## Drosophila melanogaster Dmel\CG6225 – RE14195p [Q9VG44]

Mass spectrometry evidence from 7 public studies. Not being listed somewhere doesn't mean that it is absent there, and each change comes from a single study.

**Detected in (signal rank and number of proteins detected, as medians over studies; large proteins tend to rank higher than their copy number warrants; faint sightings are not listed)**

* whole body — no. 1400 of 4300 (2 studies, 1200 to 1500)
* head — no. 1500 of 5300 (3 studies, 1400 to 2100)
* prepupa — no. 4200 of 6900 (1 study)
* testis — no. 3900 of 5700 (1 study)

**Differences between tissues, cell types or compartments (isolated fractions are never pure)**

* jump muscle vs flight muscle — Drosophila melanogaster — 1.3× higher (n=2)